Title: ACAT1 (Acetyl-CoA acetyltransferase 1), Macaca fascicularis

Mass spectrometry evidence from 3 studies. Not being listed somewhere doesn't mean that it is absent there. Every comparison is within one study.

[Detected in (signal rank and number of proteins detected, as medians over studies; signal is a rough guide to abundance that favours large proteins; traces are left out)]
sperm: #150 of 1500 (1 study)
cerebral cortex: #360 of 5300 (1 study)
spinal cord: #470 of 5200 (1 study)

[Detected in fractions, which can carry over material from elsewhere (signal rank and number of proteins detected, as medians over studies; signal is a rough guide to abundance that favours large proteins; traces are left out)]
cerebral cortex, synaptosomes: #110 of 7900 (1 study)